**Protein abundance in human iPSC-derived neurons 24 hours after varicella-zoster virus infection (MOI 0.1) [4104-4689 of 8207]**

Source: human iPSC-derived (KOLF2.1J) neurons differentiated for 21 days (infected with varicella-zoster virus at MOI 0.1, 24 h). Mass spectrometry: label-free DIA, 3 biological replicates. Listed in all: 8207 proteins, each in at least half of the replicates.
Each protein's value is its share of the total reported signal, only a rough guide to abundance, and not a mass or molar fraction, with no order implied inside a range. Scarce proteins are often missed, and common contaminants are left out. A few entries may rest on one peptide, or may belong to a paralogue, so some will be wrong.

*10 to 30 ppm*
gene	protein name
AADAT	Kynurenine/alpha-aminoadipate aminotransferase, mitochondrial
AAR2	Protein AAR2 homolog
ABCC1	Multidrug resistance-associated protein 1
ABHD5	1-acylglycerol-3-phosphate O-acyltransferase ABHD5
ACBD6	Acyl-CoA-binding domain-containing protein 6
ACOX3	Peroxisomal acyl-coenzyme A oxidase 3
ADCY9	Adenylate cyclase type 9
AGO3	Protein argonaute-3
AHCTF1	Protein ELYS
AHDC1	Transcription factor Gibbin
AKAP1	A-kinase anchor protein 1, mitochondrial
AKAP10	A-kinase anchor protein 10, mitochondrial
AKR1B15/AKR1B10	Aldo-keto reductase family 1 member B15
ALG11	GDP-Man:Man(3)GlcNAc(2)-PP-Dol alpha-1,2-mannosyltransferase
ALG8	Dolichyl pyrophosphate Glc1Man9GlcNAc2 alpha-1,3-glucosyltransferase
AMN1	Protein AMN1 homolog
ANAPC1	Anaphase-promoting complex subunit 1
ANAPC2	Anaphase-promoting complex subunit 2
ANKLE2	Ankyrin repeat and LEM domain-containing protein 2
ANKRD13B/ANKRD13D	Ankyrin repeat domain-containing protein 13B
ANO8	Anoctamin-8
APC	Adenomatous polyposis coli protein
APOE	Apolipoprotein E
AQR	RNA helicase aquarius
ARFGAP3	ADP-ribosylation factor GTPase-activating protein 3
ARHGAP17	Rho GTPase-activating protein 17
ARHGAP18	Rho GTPase-activating protein 18
ARL5A/ARL5B	ADP-ribosylation factor-like protein 5A
ASAP2	Arf-GAP with SH3 domain, ANK repeat and PH domain-containing protein 2
ASCC1	Activating signal cointegrator 1 complex subunit 1
ASF1A	Histone chaperone ASF1A
ASTN2	Astrotactin-2
ATG13	Autophagy-related protein 13
ATG16L1	Autophagy-related protein 16-1
ATG5	Autophagy protein 5
ATP11C	Phospholipid-transporting ATPase IG
ATP4A	Potassium-transporting ATPase alpha chain 1
ATP5PF	ATP synthase peripheral stalk subunit F6, mitochondrial
ATP7A	Copper-transporting ATPase 1
AURKAIP1	Small ribosomal subunit protein mS38
BCCIP	BRCA2 and CDKN1A-interacting protein
BCHE	Cholinesterase
BDH2	Dehydrogenase/reductase SDR family member 6
BICD1/BICD2	Protein bicaudal D homolog 1
BIRC6	Dual E2 ubiquitin-conjugating enzyme/E3 ubiquitin-protein ligase BIRC6
BLM	RecQ-like DNA helicase BLM
BLTP3A	Bridge-like lipid transfer protein family member 3A
BMPR2	Bone morphogenetic protein receptor type-2
BMS1	Ribosome biogenesis protein BMS1 homolog
BOP1	Ribosome biogenesis protein BOP1
BPTF	Nucleosome-remodeling factor subunit BPTF
BRI3BP	BRI3-binding protein
BTAF1	TATA-binding protein-associated factor 172
BTBD8	BTB/POZ domain-containing protein 8
C11orf98	Uncharacterized protein C11orf98
C1QTNF4	Complement C1q tumor necrosis factor-related protein 4
CA11	Carbonic anhydrase-related protein 11
CAMK4	Calcium/calmodulin-dependent protein kinase type IV
CAST	Calpastatin
CBLN1	Cerebellin-1
CBR3	Carbonyl reductase [NADPH] 3
CCDC134	Coiled-coil domain-containing protein 134
CCM2	Cerebral cavernous malformations 2 protein
CCNK	Cyclin-K
CDC123	Translation initiation factor eIF2 assembly protein
CDC27	Cell division cycle protein 27 homolog
CDC42BPA	Serine/threonine-protein kinase MRCK alpha
CDH10	Cadherin-10
CDK5RAP3	CDK5 regulatory subunit-associated protein 3
CDK7	Cyclin-dependent kinase 7
CEBPZ	CCAAT/enhancer-binding protein zeta
CFAP298	Cilia- and flagella-associated protein 298
CFAP410	Cilia- and flagella-associated protein 410
CGGBP1	CGG triplet repeat-binding protein 1
CHCHD1	Small ribosomal subunit protein mS37
CHD7	Chromodomain-helicase-DNA-binding protein 7
CHM	Rab proteins geranylgeranyltransferase component A 1
CHMP2B	Charged multivesicular body protein 2b
CHRNA4	Neuronal acetylcholine receptor subunit alpha-4
CHRNB2	Neuronal acetylcholine receptor subunit beta-2
CIAO2A	Cytosolic iron-sulfur assembly component 2A
CIAO2B	Cytosolic iron-sulfur assembly component 2B
CLCC1	Chloride channel CLIC-like protein 1
CLCN5	H(+)/Cl(-) exchange transporter 5
CLU	Clusterin
CNOT11	CCR4-NOT transcription complex subunit 11
CNOT9	CCR4-NOT transcription complex subunit 9
COG1	Conserved oligomeric Golgi complex subunit 1
COG3	Conserved oligomeric Golgi complex subunit 3
COG4	Conserved oligomeric Golgi complex subunit 4
COG5	Conserved oligomeric Golgi complex subunit 5
COG8	Conserved oligomeric Golgi complex subunit 8
COIL	Coilin
COMMD7	COMM domain-containing protein 7
COQ5	2-methoxy-6-polyprenyl-1,4-benzoquinol methylase, mitochondrial
COQ6	Ubiquinone biosynthesis monooxygenase COQ6, mitochondrial
CPEB2	Cytoplasmic polyadenylation element-binding protein 2
CPPED1	Serine/threonine-protein phosphatase CPPED1
CRELD1	Protein disulfide isomerase CRELD1
CSTPP1	Centriolar satellite-associated tubulin polyglutamylase complex regulator 1
CTCF	Transcriptional repressor CTCF
CTDNEP1	CTD nuclear envelope phosphatase 1
CTNNA1	Catenin alpha-1
CTSZ	Cathepsin Z
CTTNBP2	Cortactin-binding protein 2
CTU2	Cytoplasmic tRNA 2-thiolation protein 2
CUL7	Cullin-7
CYB5R4	Cytochrome b5 reductase 4
CYTH1	Cytohesin-1
DACT3	Dapper homolog 3
DAGLB	Diacylglycerol lipase-beta
DBR1	Lariat debranching enzyme
DCK	Deoxycytidine kinase
DCPS	m7GpppX diphosphatase
DDRGK1	DDRGK domain-containing protein 1
DDX24	ATP-dependent RNA helicase DDX24
DDX27	Probable ATP-dependent RNA helicase DDX27
DDX3Y	ATP-dependent RNA helicase DDX3Y
DDX49	Probable ATP-dependent RNA helicase DDX49
DDX50	ATP-dependent RNA helicase DDX50
DEGS1	Sphingolipid delta(4)-desaturase DES1
DENND4B	DENN domain-containing protein 4B
DERA	Deoxyribose-phosphate aldolase
DERL2	Derlin-2
DHPS	Deoxyhypusine synthase
DHRS11	Dehydrogenase/reductase SDR family member 11
DHRS13	Dehydrogenase/reductase SDR family member 13
DHRS4/DHRS4L1	Dehydrogenase/reductase SDR family member 4
DHX16	Pre-mRNA-splicing factor ATP-dependent RNA helicase DHX16
DIDO1	Death-inducer obliterator 1
DIP2A	Disco-interacting protein 2 homolog A
DKK3	Dickkopf-related protein 3
DMAC2L	ATP synthase subunit s, mitochondrial
DMAP1	DNA methyltransferase 1-associated protein 1
DNAJC16	DnaJ homolog subfamily C member 16
DNAJC3	DnaJ homolog subfamily C member 3
DOP1B	Protein DOP1B
DPAGT1	UDP-N-acetylglucosamine--dolichyl-phosphate N-acetylglucosaminephosphotransferase
DPP6	A-type potassium channel modulatory protein DPP6
DUS2	tRNA-dihydrouridine(20) synthase [NAD(P)+]-like
DUSP23	Dual specificity protein phosphatase 23
DVL2/DVL3	Segment polarity protein dishevelled homolog DVL-2
DYM	Dymeclin
DYSF	Dysferlin
EBAG9	Receptor-binding cancer antigen expressed on SiSo cells
EFNA3	Ephrin-A3
EIF1AD	Probable RNA-binding protein EIF1AD
EIF1AY	Eukaryotic translation initiation factor 1A, Y-chromosomal
ELAC2	Zinc phosphodiesterase ELAC protein 2
ELAPOR1	Endosome/lysosome-associated apoptosis and autophagy regulator 1
ELMO1	Engulfment and cell motility protein 1
ELOVL4	Very long chain fatty acid elongase 4
ENDOG	Endonuclease G, mitochondrial
ENGASE	Cytosolic endo-beta-N-acetylglucosaminidase
EPHA4	Ephrin type-A receptor 4
ERCC2	General transcription and DNA repair factor IIH helicase subunit XPD
ERGIC2	Endoplasmic reticulum-Golgi intermediate compartment protein 2
ESRRB	Steroid hormone receptor ERR2
EXOSC5	Exosome complex component RRP46
EXOSC6	Exosome complex component MTR3
EXOSC7	Exosome complex component RRP42
EXOSC9	Exosome complex component RRP45
FAM120A	Constitutive coactivator of PPAR-gamma-like protein 1
FAM20B	Glycosaminoglycan xylosylkinase
FAM210B	Protein FAM210B, mitochondrial
FAM91A1	Protein FAM91A1
FAR2	Fatty acyl-CoA reductase 2
FARS2	Phenylalanine--tRNA ligase, mitochondrial
FASTKD2	FAST kinase domain-containing protein 2, mitochondrial
FASTKD5	FAST kinase domain-containing protein 5, mitochondrial
FBXL19	F-box/LRR-repeat protein 19
FBXO21	F-box only protein 21
FBXO3	F-box only protein 3
FBXO45	F-box/SPRY domain-containing protein 1
FBXW2	F-box/WD repeat-containing protein 2
FCHSD1	F-BAR and double SH3 domains protein 1
FGD1	FYVE, RhoGEF and PH domain-containing protein 1
FHIT	Bis(5'-adenosyl)-triphosphatase
FIG4	Polyphosphoinositide phosphatase
FKBP15	FK506-binding protein 15
FKBP9	Peptidyl-prolyl cis-trans isomerase FKBP9
FLNB	Filamin-B
FLVCR1	Choline/ethanolamine transporter FLVCR1
FLYWCH1/FLYWCH2	FLYWCH-type zinc finger-containing protein 1
FRMD3	FERM domain-containing protein 3
FTL	Ferritin light chain
FUNDC1	FUN14 domain-containing protein 1
FUT8	Alpha-(1,6)-fucosyltransferase
FXYD6	FXYD domain-containing ion transport regulator 6
FZD2/FZD7	Frizzled-2
GAB2	GRB2-associated-binding protein 2
GALNT13/GALNT1	Polypeptide N-acetylgalactosaminyltransferase 13
GAREM2	GRB2-associated and regulator of MAPK protein 2
GFM2	Ribosome-releasing factor 2, mitochondrial
GIT2	ARF GTPase-activating protein GIT2
GLIPR2	Golgi-associated plant pathogenesis-related protein 1
GLRX5	Glutaredoxin-related protein 5, mitochondrial
GLTP	Glycolipid transfer protein
GNG12	Guanine nucleotide-binding protein G(I)/G(S)/G(O) subunit gamma-12
GNG4	Guanine nucleotide-binding protein G(I)/G(S)/G(O) subunit gamma-4
GNPDA2	Glucosamine-6-phosphate deaminase 2
GOLGB1	Golgin subfamily B member 1
GPCPD1	Glycerophosphocholine phosphodiesterase GPCPD1
GPKOW	G-patch domain and KOW motifs-containing protein
GPN1	GPN-loop GTPase 1
GPT2	Alanine aminotransferase 2
GRAMD4	GRAM domain-containing protein 4
GREB1	Protein GREB1
GRIA3	Glutamate receptor 3
GRIK2	Glutamate receptor ionotropic, kainate 2
GSTK1	Glutathione S-transferase kappa 1
GTF3C3	General transcription factor 3C polypeptide 3
GTF3C4	General transcription factor 3C polypeptide 4
GUCY1A2	Guanylate cyclase soluble subunit alpha-2
GUF1	Translation factor GUF1, mitochondrial
HDAC4	Histone deacetylase 4
HEATR3	HEAT repeat-containing protein 3
HEATR5B	HEAT repeat-containing protein 5B
HEBP1	Heme-binding protein 1
HERC2	E3 ubiquitin-protein ligase HERC2
HEXIM1	Protein HEXIM1
HIF1AN	Hypoxia-inducible factor 1-alpha inhibitor
HLA-B/HLA-A	HLA class I histocompatibility antigen, B alpha chain
HS1BP3	HCLS1-binding protein 3
HS2ST1	Heparan sulfate 2-O-sulfotransferase 1
HSP90AA4P	Putative heat shock protein HSP 90-alpha A4
IBA57	Iron-sulfur cluster assembly factor IBA57, mitochondrial
IFT140	Intraflagellar transport protein 140 homolog
IMP3	U3 small nucleolar ribonucleoprotein protein IMP3
INTS3	Integrator complex subunit 3
IPO11	Importin-11
ITCH	E3 ubiquitin-protein ligase Itchy homolog
JAG2	Protein jagged-2
JAKMIP1	Janus kinase and microtubule-interacting protein 1
JAKMIP2	Janus kinase and microtubule-interacting protein 2
JAM2	Junctional adhesion molecule B
KBTBD2	Kelch repeat and BTB domain-containing protein 2
KCNAB2	Voltage-gated potassium channel subunit beta-2
KCTD21/KCTD1	BTB/POZ domain-containing protein KCTD21
KCTD7	BTB/POZ domain-containing protein KCTD7
KDM5C	Lysine-specific demethylase 5C
KIAA1586	E3 SUMO-protein ligase KIAA1586
LAMC1	Laminin subunit gamma-1
LAMTOR1	Ragulator complex protein LAMTOR1
LARP6	La-related protein 6
LARP7	La-related protein 7
LDB3	LIM domain-binding protein 3
LEMD3	Inner nuclear membrane protein Man1
LGI2	Leucine-rich repeat LGI family member 2
LHFPL2	LHFPL tetraspan subfamily member 2 protein
LIMA1	LIM domain and actin-binding protein 1
LIMK2	LIM domain kinase 2
LMF2	Lipase maturation factor 2
LONP2	Lon protease homolog 2, peroxisomal
LRFN3	Leucine-rich repeat and fibronectin type-III domain-containing protein 3
LRRC14	Leucine-rich repeat-containing protein 14
LRRC41	Leucine-rich repeat-containing protein 41
LRRC8C	Volume-regulated anion channel subunit LRRC8C
LRRC8D	Volume-regulated anion channel subunit LRRC8D
LRWD1	Leucine-rich repeat and WD repeat-containing protein 1
LYST	Lysosomal-trafficking regulator
MAEA	E3 ubiquitin-protein transferase MAEA
MAK16	Protein MAK16 homolog
MAN1B1	Endoplasmic reticulum mannosyl-oligosaccharide 1,2-alpha-mannosidase
MAN2B1	Lysosomal alpha-mannosidase
MAN2B2	Epididymis-specific alpha-mannosidase
MANBA	Beta-mannosidase
MANEAL	Glycoprotein endo-alpha-1,2-mannosidase-like protein
MAP4K3	Mitogen-activated protein kinase kinase kinase kinase 3
MAPDA	N6-Methyl-AMP deaminase
MAPK7	Mitogen-activated protein kinase 7
MAPK8IP1	C-Jun-amino-terminal kinase-interacting protein 1
MARK4	MAP/microtubule affinity-regulating kinase 4
MAZ	Myc-associated zinc finger protein
MBD3	Methyl-CpG-binding domain protein 3
MDP1	Magnesium-dependent phosphatase 1
MED24	Mediator of RNA polymerase II transcription subunit 24
MET	Hepatocyte growth factor receptor
METTL17	Ribosome assembly protein METTL17, mitochondrial
METTL26	Methyltransferase-like 26
MFAP1	Microfibrillar-associated protein 1
MIA3	Transport and Golgi organization protein 1 homolog
MICU1	Calcium uptake protein 1, mitochondrial
MICU3	Calcium uptake protein 3, mitochondrial
MIEF1	Mitochondrial dynamics protein MIEF1
MIOS	GATOR2 complex protein MIOS
MIX23	Protein MIX23
MMAA	Methylmalonic aciduria type A protein, mitochondrial
MON1A	Vacuolar fusion protein MON1 homolog A
MON1B	Vacuolar fusion protein MON1 homolog B
MORC3	MORC family CW-type zinc finger protein 3
MORF4L1	Mortality factor 4-like protein 1
MOSPD2	Motile sperm domain-containing protein 2
MRPL33	Large ribosomal subunit protein bL33m
MRPL43	Large ribosomal subunit protein mL43
MRPL49	Large ribosomal subunit protein mL49
MRPL53	Large ribosomal subunit protein mL53
MRPS12	Small ribosomal subunit protein uS12m
MRPS24	Small ribosomal subunit protein uS3m
MSH3	DNA mismatch repair protein Msh3
MSRA	Mitochondrial peptide methionine sulfoxide reductase
MSTO1	Protein misato homolog 1
MT-ATP8	ATP synthase F(0) complex subunit 8
MTARC1	Mitochondrial amidoxime-reducing component 1
MTCL2	Microtubule cross-linking factor 2
MTHFR	Methylenetetrahydrofolate reductase (NADPH)
MTIF3	Translation initiation factor IF-3, mitochondrial
MTMR14	Phosphatidylinositol-3,5-bisphosphate 3-phosphatase MTMR14
MTMR3	Phosphatidylinositol-3,5-bisphosphate 3-phosphatase MTMR3
MTPAP	Poly(A) RNA polymerase, mitochondrial
MYO9A	Unconventional myosin-IXa
N4BP1	NEDD4-binding protein 1
NACC1	Nucleus accumbens-associated protein 1
NAV3	Neuron navigator 3
NCEH1	Neutral cholesterol ester hydrolase 1
NDRG2	Protein NDRG2
NDUFAF1	Complex I intermediate-associated protein 30, mitochondrial
NDUFAF7	Protein arginine methyltransferase NDUFAF7, mitochondrial
NEFH	Neurofilament heavy polypeptide
NEK7	Serine/threonine-protein kinase Nek7
NEK9	Serine/threonine-protein kinase Nek9
NEUROG2	Neurogenin-2
NFXL1	NF-X1-type zinc finger protein NFXL1
NKAIN1	Sodium/potassium-transporting ATPase subunit beta-1-interacting protein 1
NKRF	NF-kappa-B-repressing factor
NME7	Nucleoside diphosphate kinase homolog 7
NOC2L	Nucleolar complex protein 2 homolog
NOL4L	Nucleolar protein 4-like
NOL6	Nucleolar protein 6
NPEPL1	Probable aminopeptidase NPEPL1
NPM3	Nucleoplasmin-3
NPR2	Atrial natriuretic peptide receptor 2
NPTX1	Neuronal pentraxin-1
NPTX2	Neuronal pentraxin-2
NR2F6	Nuclear receptor subfamily 2 group F member 6
NR6A1	Nuclear receptor subfamily 6 group A member 1
NSA2	Ribosome biogenesis protein NSA2 homolog
NSD2	Histone-lysine N-methyltransferase NSD2
NSG1	Neuronal vesicle trafficking-associated protein 1
NYAP1	Neuronal tyrosine-phosphorylated phosphoinositide-3-kinase adapter 1
ODR4	Protein odr-4 homolog
OLFM2	Noelin-2
OPHN1	Oligophrenin-1
OSBPL10	Oxysterol-binding protein-related protein 10
OTUD4	OTU domain-containing protein 4
OTUD6B	Deubiquitinase OTUD6B
OTULINL	Inactive ubiquitin thioesterase OTULINL
OXSM	3-oxoacyl-[acyl-carrier-protein] synthase, mitochondrial
P4HTM	Transmembrane prolyl 4-hydroxylase
PACC1	Proton-activated chloride channel
PALD1	Paladin
PALM2AKAP2	PALM2-AKAP2 fusion protein
PALS2	Protein PALS2
PANK3/PANK2	Pantothenate kinase 3
PARG	Poly(ADP-ribose) glycohydrolase
PARL	Presenilin-associated rhomboid-like protein, mitochondrial
PATL1	Protein PAT1 homolog 1
PBLD	Phenazine biosynthesis-like domain-containing protein
PBX2/PBX3/PBX1	Pre-B-cell leukemia transcription factor 2
PCDH7	Protocadherin-7
PCDHB5	Protocadherin beta-5
PCID2	PCI domain-containing protein 2
PCP4	Calmodulin regulator protein PCP4
PDCD11	Protein RRP5 homolog
PDK3	[Pyruvate dehydrogenase (acetyl-transferring)] kinase isozyme 3, mitochondrial
PDZD11	PDZ domain-containing protein 11
PEDS1	Plasmanylethanolamine desaturase 1
PEG10	Retrotransposon-derived protein PEG10
PGAP4	GPI-N-acetylgalactosamine transferase PGAP4
PHACTR1	Phosphatase and actin regulator 1
PHC2	Polyhomeotic-like protein 2
PHKB	Phosphorylase b kinase regulatory subunit beta
PHYHIP	Phytanoyl-CoA hydroxylase-interacting protein
PIH1D1	PIH1 domain-containing protein 1
PIN4	Peptidyl-prolyl cis-trans isomerase NIMA-interacting 4
PLEKHJ1	Pleckstrin homology domain-containing family J member 1
PNKP	Bifunctional polynucleotide phosphatase/kinase
PNO1	RNA-binding protein PNO1
POLG2	DNA polymerase subunit gamma-2
POLR1A	DNA-directed RNA polymerase I subunit RPA1
POLR1D	DNA-directed RNA polymerases I and III subunit RPAC2
POLR1F	DNA-directed RNA polymerase I subunit RPA43
POLR3F	DNA-directed RNA polymerase III subunit RPC6
POP1	Ribonucleases P/MRP protein subunit POP1
PPIE	Peptidyl-prolyl cis-trans isomerase E
PPIP5K1	Inositol hexakisphosphate and diphosphoinositol-pentakisphosphate kinase 1
PPP1R3D	Protein phosphatase 1 regulatory subunit 3D
PRKY/PRKX	Putative serine/threonine-protein kinase PRKY
PROS1	Vitamin K-dependent protein S
PRPF39	Pre-mRNA-processing factor 39
PRPF40B	Pre-mRNA-processing factor 40 homolog B
PRUNE2	Protein prune homolog 2
PSEN2	Presenilin-2
PTGR2	Prostaglandin reductase 2
PTP4A3	Protein tyrosine phosphatase type IVA 3
PTPMT1	Phosphatidylglycerophosphatase and protein-tyrosine phosphatase 1
PTPRT	Receptor-type tyrosine-protein phosphatase T
PTPRU	Receptor-type tyrosine-protein phosphatase U
PURB	Transcriptional regulator protein Pur-beta
PUS7	Pseudouridylate synthase 7 homolog
PXK	PX domain-containing protein kinase-like protein
PYCR3	Pyrroline-5-carboxylate reductase 3
QSOX2	Sulfhydryl oxidase 2
RAB3IP	Rab-3A-interacting protein
RAB6D/RAB6C	Ras-related protein Rab-6D
RABEPK	Rab9 effector protein with kelch motifs
RABL3	Rab-like protein 3
RASA2	Ras GTPase-activating protein 2
RASAL2	Ras GTPase-activating protein nGAP
RASSF2	Ras association domain-containing protein 2
RBFA	Putative ribosome-binding factor A, mitochondrial
RBKS	Ribokinase
RBM33	RNA-binding protein 33
RCAN1	Calcipressin-1
RCL1	RNA 3'-terminal phosphate cyclase-like protein
REEP6	Receptor expression-enhancing protein 6
RFC4	Replication factor C subunit 4
RFC5	Replication factor C subunit 5
RGPD3/RGPD4	RanBP2-like and GRIP domain-containing protein 3
RGS10	Regulator of G-protein signaling 10
RGS17	Regulator of G-protein signaling 17
RIDA	2-iminobutanoate/2-iminopropanoate deaminase
RIMS4	Regulating synaptic membrane exocytosis protein 4
RNF126	E3 ubiquitin-protein ligase RNF126
RPL7L1	Ribosomal protein uL30-like
RPUSD3	Mitochondrial mRNA pseudouridine synthase RPUSD3
RRBP1	Ribosome-binding protein 1
RRM2B	Ribonucleoside-diphosphate reductase subunit M2 B
RRP1	Ribosomal RNA processing protein 1 homolog A
RSPRY1	RING finger and SPRY domain-containing protein 1
RSRC2	Arginine/serine-rich coiled-coil protein 2
S100A10	Protein S100-A10
SANBR	SANT and BTB domain regulator of class switch recombination
SAT2	Thialysine N-epsilon-acetyltransferase
SAXO2	Stabilizer of axonemal microtubules 2
SBF2	Myotubularin-related protein 13
SCAF4	SR-related and CTD-associated factor 4
SCN1A	Sodium channel protein type 1 subunit alpha
SCN2A	Sodium channel protein type 2 subunit alpha
SCN9A	Sodium channel protein type 9 subunit alpha
SDHD	Succinate dehydrogenase [ubiquinone] cytochrome b small subunit, mitochondrial
SDSL	Serine dehydratase-like
SEMA4G	Semaphorin-4G
SENP3	Sentrin-specific protease 3
SERPINB8	Serpin B8
SERPING1	Plasma protease C1 inhibitor
SFXN4	Sideroflexin-4
SGTB	Small glutamine-rich tetratricopeptide repeat-containing protein beta
SH2D3C	SH2 domain-containing protein 3C
SH3PXD2A	SH3 and PX domain-containing protein 2A
SHANK1	SH3 and multiple ankyrin repeat domains protein 1
SIN3A	Paired amphipathic helix protein Sin3a
SLC12A9	Solute carrier family 12 member 9
SLC22A23	Solute carrier family 22 member 23
SLC22A8	Organic anion transporter 3
SLC25A29	Mitochondrial basic amino acids transporter
SLC25A40	Mitochondrial glutathione transporter SLC25A40
SLC30A7	Zinc transporter 7
SLC35E1	Solute carrier family 35 member E1
SLC35E2B	Solute carrier family 35 member E2B
SLC35F1	Solute carrier family 35 member F1
SLC41A3	Solute carrier family 41 member 3
SLC4A7	Sodium bicarbonate cotransporter 3
SLC5A3	Sodium/myo-inositol cotransporter
SLC66A2	Solute carrier family 66 member 2
SLC6A17	Sodium-dependent neutral amino acid transporter SLC6A17
SLC9A1	Sodium/hydrogen exchanger 1
SLIT2	Slit homolog 2 protein
SLMAP	Sarcolemmal membrane-associated protein
SMARCC1	SWI/SNF complex subunit SMARCC1
SMCR8	Guanine nucleotide exchange protein SMCR8
SMDT1	Essential MCU regulator, mitochondrial
SMPD1	Sphingomyelin phosphodiesterase
SNTB2	Beta-2-syntrophin
SNX29	Sorting nexin-29
SNX5	Sorting nexin-5
SPAG7	Sperm-associated antigen 7
SPPL2B	Signal peptide peptidase-like 2B
SPRY4	Protein sprouty homolog 4
SRCAP	Helicase SRCAP
SSU72	RNA polymerase II subunit A C-terminal domain phosphatase SSU72
ST7	Suppressor of tumorigenicity 7 protein
STAG2/STAG1	Cohesin subunit SA-2
STAM2	Signal transducing adapter molecule 2
STAT5B	Signal transducer and activator of transcription 5B
STIM1	Stromal interaction molecule 1
STK25	Serine/threonine-protein kinase 25
STON2	Stonin-2
STX16	Syntaxin-16
STX8	Syntaxin-8
STXBP3	Syntaxin-binding protein 3
SULF2	Extracellular sulfatase Sulf-2
SUN1	SUN domain-containing protein 1
SURF6	Surfeit locus protein 6
SYVN1	E3 ubiquitin-protein ligase synoviolin
TAPT1	Transmembrane anterior posterior transformation protein 1 homolog
TBC1D23	TBC1 domain family member 23
TBC1D5	TBC1 domain family member 5
TBK1	Serine/threonine-protein kinase TBK1
TBL1X/TBL1Y/TBL1XR1	F-box-like/WD repeat-containing protein TBL1X
TBL3	Transducin beta-like protein 3
TDG	G/T mismatch-specific thymine DNA glycosylase
TECPR2	Tectonin beta-propeller repeat-containing protein 2
TERF2	Telomeric repeat-binding factor 2
TEX2	Testis-expressed protein 2
TGFBR1	TGF-beta receptor type-1
THEM4	Acyl-coenzyme A thioesterase THEM4
THOC6	THO complex subunit 6
TIMM13	Mitochondrial import inner membrane translocase subunit Tim13
TIMM21	Mitochondrial import inner membrane translocase subunit Tim21
TIMM29	Mitochondrial import inner membrane translocase subunit Tim29
TLE5	TLE family member 5
TMCC1	Transmembrane and coiled-coil domains protein 1
TMED1	Transmembrane emp24 domain-containing protein 1
TMEM109	Voltage-gated monoatomic cation channel TMEM109
TMEM115	Transmembrane protein 115
TMEM120A	Transmembrane protein 120A
TMEM121B	Transmembrane protein 121B
TMEM165	Putative divalent cation/proton antiporter TMEM165
TMEM177	Transmembrane protein 177
TMEM200A	Transmembrane protein 200A
TMEM222	Transmembrane protein 222
TMEM68	DGAT1/2-independent enzyme synthesizing storage lipids
TMEM9B/TMEM9	Transmembrane protein 9B
TOMM34	Mitochondrial import receptor subunit TOM34
TPST1	Protein-tyrosine sulfotransferase 1
TRAF2	TNF receptor-associated factor 2
TRAF3	TNF receptor-associated factor 3
TRAPPC13	Trafficking protein particle complex subunit 13
TRIM21	E3 ubiquitin-protein ligase TRIM21
TRIM24	Transcription intermediary factor 1-alpha
TRIM33	E3 ubiquitin-protein ligase TRIM33
TRIOBP	TRIO and F-actin-binding protein
TRIP4	Activating signal cointegrator 1
TRMT1	tRNA (guanine(26)-N(2))-dimethyltransferase
TRMT5	tRNA (guanine(37)-N(1))-methyltransferase
TRMT6	tRNA (adenine(58)-N(1))-methyltransferase non-catalytic subunit TRM6
TRPT1	tRNA 2'-phosphotransferase 1
TSPAN2	Tetraspanin-2
TSPAN9	Tetraspanin-9
TSPYL4	Testis-specific Y-encoded-like protein 4
TTC39C	Tetratricopeptide repeat protein 39C
TTC9B	Tetratricopeptide repeat protein 9B
TUBGCP2	Gamma-tubulin complex component 2
TUT7	Terminal uridylyltransferase 7
TXLNG	Gamma-taxilin
TXN2	Thioredoxin, mitochondrial
UBAC1	Ubiquitin-associated domain-containing protein 1
UBE2A	Ubiquitin-conjugating enzyme E2 A
UBE2H	Ubiquitin-conjugating enzyme E2 H
UBE2J1	Ubiquitin-conjugating enzyme E2 J1
UBE3C	Ubiquitin-protein ligase E3C
UBL5	Ubiquitin-like protein 5
UBR2	E3 ubiquitin-protein ligase UBR2
USE1	Vesicle transport protein USE1
USP35	Ubiquitin carboxyl-terminal hydrolase 35
USP48	Ubiquitin carboxyl-terminal hydrolase 48
UTP15	U3 small nucleolar RNA-associated protein 15 homolog
UTP4	U3 small nucleolar RNA-associated protein 4 homolog
VASH1	Tubulinyl-Tyr carboxypeptidase 1
VIRMA	Protein virilizer homolog
VMA12	Vacuolar ATPase assembly protein VMA12
WARS2	Tryptophan--tRNA ligase, mitochondrial
WDR36	WD repeat-containing protein 36
WDR91	WD repeat-containing protein 91
WWP1/WWP2	NEDD4-like E3 ubiquitin-protein ligase WWP1
XIAP	E3 ubiquitin-protein ligase XIAP
XPO4	Exportin-4
XPO6	Exportin-6
YES1	Tyrosine-protein kinase Yes
YJU2	Splicing factor YJU2
YTHDF2	YTH domain-containing family protein 2
ZBTB8OS	Protein archease
ZC3H11A/ZC3H11B	Zinc finger CCCH domain-containing protein 11A
ZC3H7A	Zinc finger CCCH domain-containing protein 7A
ZC3HAV1L	Zinc finger CCCH-type antiviral protein 1-like
ZCCHC17	Zinc finger CCHC domain-containing protein 17
ZDHHC3	Palmitoyltransferase ZDHHC3
ZDHHC5	Palmitoyltransferase ZDHHC5
ZER1	Protein zer-1 homolog
ZNF346	Zinc finger protein 346
ZNF512B	Zinc finger protein 512B
ZNF622	Cytoplasmic 60S subunit biogenesis factor ZNF622
ZNG1C/ZNG1F/ZNG1A/…	Zinc-regulated GTPase metalloprotein activator 1C
ZPR1	Zinc finger protein ZPR1
ZYG11B	Protein zyg-11 homolog B